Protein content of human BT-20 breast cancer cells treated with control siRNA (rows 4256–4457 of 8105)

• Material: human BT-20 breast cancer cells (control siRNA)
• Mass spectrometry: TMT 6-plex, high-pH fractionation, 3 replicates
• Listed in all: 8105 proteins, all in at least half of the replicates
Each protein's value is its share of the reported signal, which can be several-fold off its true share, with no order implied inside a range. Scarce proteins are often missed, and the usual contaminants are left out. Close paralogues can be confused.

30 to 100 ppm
gene name	name
AAMP	Angio-associated migratory cell protein
ABT1	Activator of basal transcription 1
AGFG2	Arf-GAP domain and FG repeat-containing protein 2
AGPAT1	1-acyl-sn-glycerol-3-phosphate acyltransferase alpha
AHCYL2	Adenosylhomocysteinase 3
AKT1	RAC-alpha serine/threonine-protein kinase
AMACR	Alpha-methylacyl-CoA racemase
ARFGEF3	Brefeldin A-inhibited guanine nucleotide-exchange protein 3
ASXL2	Putative Polycomb group protein ASXL2
ATG12	Ubiquitin-like protein ATG12
ATG2B	Autophagy-related protein 2 homolog B
ATR	Serine/threonine-protein kinase ATR
BRD7	Bromodomain-containing protein 7
C3orf33	Protein C3orf33
C5orf22	UPF0489 protein C5orf22
C7orf25	UPF0415 protein C7orf25
CABIN1	Calcineurin-binding protein cabin-1
CALCOCO1	Calcium-binding and coiled-coil domain-containing protein 1
CARHSP1	Calcium-regulated heat-stable protein 1
CCDC186	Coiled-coil domain-containing protein 186
CCNA2	Cyclin-A2
CCNYL1	Cyclin-Y-like protein 1
CCS	Copper chaperone for superoxide dismutase
CFAP298	Cilia- and flagella-associated protein 298
CHCHD1	Small ribosomal subunit protein mS37
CHPF2	Chondroitin sulfate glucuronyltransferase
CHST14	Carbohydrate sulfotransferase 14
CIAO1	Probable cytosolic iron-sulfur protein assembly protein CIAO1
CLSTN1	Calsyntenin-1
CMC1	COX assembly mitochondrial protein homolog
CNOT11	CCR4-NOT transcription complex subunit 11
CNOT9	CCR4-NOT transcription complex subunit 9
CRYZ	Quinone oxidoreductase
DAPK3	Death-associated protein kinase 3
DCBLD2	Discoidin, CUB and LCCL domain-containing protein 2
DDA1	DET1- and DDB1-associated protein 1
DDX49	Probable ATP-dependent RNA helicase DDX49
DERPC	Decreased expression in renal and prostate cancer protein
DGKA	Diacylglycerol kinase alpha
DHFR	Dihydrofolate reductase
DHPS	Deoxyhypusine synthase
DLG3	Disks large homolog 3
DSC2	Desmocollin-2
DSCC1	Sister chromatid cohesion protein DCC1
EEF2K	Eukaryotic elongation factor 2 kinase
EFCAB14	EF-hand calcium-binding domain-containing protein 14
EGLN1	Egl nine homolog 1
EI24	Etoposide-induced protein 2.4 homolog
EIF2AK3	Eukaryotic translation initiation factor 2-alpha kinase 3
EPB41L4B	Band 4.1-like protein 4B
EXO1	Exonuclease 1
EXOSC7	Exosome complex component RRP42
FAM83D	Chromosome 20 open reading frame 129
FAM83F	Protein FAM83F
FBLIM1	Filamin-binding LIM protein 1
FBXO11	F-box only protein 11
FBXO4	F-box only protein 4
FBXO9	F-box only protein 9
FBXW11	F-box/WD repeat-containing protein 11
FDX1	Adrenodoxin, mitochondrial
FHIP2B	FHF complex subunit HOOK-interacting protein 2B
FIGNL1	Fidgetin-like protein 1
FOXRED2	FAD-dependent oxidoreductase domain-containing protein 2
FTL	Ferritin light chain
FZD6	Frizzled-6
GABPB1	GA-binding protein subunit beta-1
GATA3	Trans-acting T-cell-specific transcription factor GATA-3
GK	Glycerol kinase
GNG10	Guanine nucleotide-binding protein G(I)/G(S)/G(O) subunit gamma-10
GORASP1	Golgi reassembly-stacking protein 1
GPR107	Protein GPR107
GPRC5C	G-protein-coupled receptor family C group 5 member C
GRHL1	Grainyhead-like protein 1 homolog
GTPBP1	GTP-binding protein 1
HAUS4	HAUS augmin-like complex subunit 4
HIRA	Protein HIRA
HOMER1	Homer protein homolog 1
IBA57	Iron-sulfur cluster assembly factor IBA57, mitochondrial
IREB2	Iron-responsive element-binding protein 2
IRF3	Interferon regulatory factor 3
ITGA5	Integrin alpha-5
JCAD	Junctional cadherin 5-associated protein
KGD4	Alpha-ketoglutarate dehydrogenase component 4
KIAA1191	Putative monooxygenase p33MONOX
KIF13A	Kinesin-like protein KIF13A
KIF18B	Kinesin-like protein KIF18B
LDLRAP1	Low density lipoprotein receptor adapter protein 1
LENG8	Leukocyte receptor cluster member 8
LIFR	Leukemia inhibitory factor receptor
LPCAT4	Lysophospholipid acyltransferase LPCAT4
LYPLA2	Acyl-protein thioesterase 2
LZTS2	Leucine zipper putative tumor suppressor 2
MAD2L1	Mitotic spindle assembly checkpoint protein MAD2A
MAPKAP1	Target of rapamycin complex 2 subunit MAPKAP1
MB	Myoglobin
MELK	Maternal embryonic leucine zipper kinase
MFF	Mitochondrial fission factor
MLPH	Melanophilin
MORF4L2	Mortality factor 4-like protein 2
MRPL57	Large ribosomal subunit protein mL63
MRPS12	Small ribosomal subunit protein uS12m
MTMR6	Phosphatidylinositol-3,5-bisphosphate 3-phosphatase MTMR6
MTSS2	Protein MTSS 2
MUC20	Mucin-20
NAGLU	Alpha-N-acetylglucosaminidase
NAXD	ATP-dependent (S)-NAD(P)H-hydrate dehydratase
NCDN	Neurochondrin
NCOA7	Nuclear receptor coactivator 7
NECAP2	Adaptin ear-binding coat-associated protein 2
NEDD1	Protein NEDD1
NEK7	Serine/threonine-protein kinase Nek7
NISCH	Nischarin
NME3	Nucleoside diphosphate kinase 3
NR2F2	COUP transcription factor 2
NR2F6	Nuclear receptor subfamily 2 group F member 6
NSUN5	28S rRNA (cytosine-C(5))-methyltransferase
OARD1	ADP-ribose glycohydrolase OARD1
OLFM4	Olfactomedin-4
P4HA2	Prolyl 4-hydroxylase subunit alpha-2
PALM	Paralemmin-1
PARL	Presenilin-associated rhomboid-like protein, mitochondrial
PARP2	Poly [ADP-ribose] polymerase 2
PHPT1	14 kDa phosphohistidine phosphatase
PIBF1	Progesterone-induced-blocking factor 1
PIN4	Peptidyl-prolyl cis-trans isomerase NIMA-interacting 4
PLEKHA2	Pleckstrin homology domain-containing family A member 2
PLXNB1	Plexin-B1
PMS2	Mismatch repair endonuclease PMS2
PNISR	Arginine/serine-rich protein PNISR
POLR1C	DNA-directed RNA polymerases I and III subunit RPAC1
POLR1F	DNA-directed RNA polymerase I subunit RPA43
POMK	Protein O-mannose kinase
PRIM2	DNA primase large subunit
PRKRIP1	PRKR-interacting protein 1
PROSER2	Proline and serine-rich protein 2
PSMF1	Proteasome inhibitor PI31 subunit
PSMG2	Proteasome assembly chaperone 2
PTPMT1	Phosphatidylglycerophosphatase and protein-tyrosine phosphatase 1
PTPRA	Receptor-type tyrosine-protein phosphatase alpha
RAB29	Ras-related protein Rab-7L1
RBM7	RNA binding motif protein 7, isoform CRA_c
RDH13	Retinol dehydrogenase 13
REEP4	Receptor expression-enhancing protein 4
RGL2	Ral guanine nucleotide dissociation stimulator-like 2
RIOX1	Ribosomal oxygenase 1
RMC1	Regulator of MON1-CCZ1 complex
RNF121	E3 ubiquitin ligase RNF121
RPA3	Replication protein A 14 kDa subunit
RPP30	Ribonuclease P protein subunit p30
RUNDC1	RUN domain-containing protein 1
SELENOH	Selenoprotein H
SERF2	Small EDRK-rich factor 2
SERINC3	Serine incorporator 3
SETD1A	Histone-lysine N-methyltransferase SETD1A
SFXN3	Sideroflexin-3
SGSM3	Small G protein signaling modulator 3
SIL1	Nucleotide exchange factor SIL1
SLC12A9	Solute carrier family 12 member 9
SLC16A3	Monocarboxylate transporter 4
SLC6A6	Sodium- and chloride-dependent taurine transporter
SLC7A1	High affinity cationic amino acid transporter 1
SMAD4	Mothers against decapentaplegic homolog 4
SNX17	Sorting nexin-17
SPG11	Spatacsin
STARD13	StAR-related lipid transfer protein 13
SURF1	Surfeit locus protein 1
SYTL2	Synaptotagmin-like protein 2
TACC2	Transforming acidic coiled-coil-containing protein 2
TC2N	Tandem C2 domains nuclear protein
TCEAL5	Transcription elongation factor A protein-like 5
TCIRG1	V-type proton ATPase 116 kDa subunit a 3
TENT4B	Terminal nucleotidyltransferase 4B
TMEM245	Transmembrane protein 245
TMUB1	Transmembrane and ubiquitin-like domain-containing protein 1
TRABD	TraB domain-containing protein
TRAPPC10	Trafficking protein particle complex subunit 10
TRMT112	Multifunctional methyltransferase subunit TRM112-like protein
TSPO	Translocator protein
TTC14	Tetratricopeptide repeat protein 14
TYSND1	Peroxisomal leader peptide-processing protease
UBA5	Ubiquitin-like modifier-activating enzyme 5
UBN1	Ubinuclein-1
UEVLD	Ubiquitin-conjugating enzyme E2 variant 3
USP42	Ubiquitin carboxyl-terminal hydrolase 42
UTP23	rRNA-processing protein UTP23 homolog
UXS1	UDP-glucuronic acid decarboxylase 1
VASN	Vasorin
VGLL1	Transcription cofactor vestigial-like protein 1
VPS37A	Vacuolar protein sorting-associated protein 37A
VWA1	von Willebrand factor A domain-containing protein 1
WDR13	WD repeat-containing protein 13
WDR37	WD repeat-containing protein 37
WNK2	Serine/threonine-protein kinase WNK2
WRNIP1	ATPase WRNIP1
WWC1	Protein KIBRA
XYLB	Xylulose kinase
YEATS2	YEATS domain-containing protein 2
ZGPAT	Zinc finger CCCH-type with G patch domain-containing protein
ZNF316	Zinc finger protein 316
ZNF346	Zinc finger protein 346
ZNF451	E3 SUMO-protein ligase ZNF451
ZNF701	Zinc finger protein 701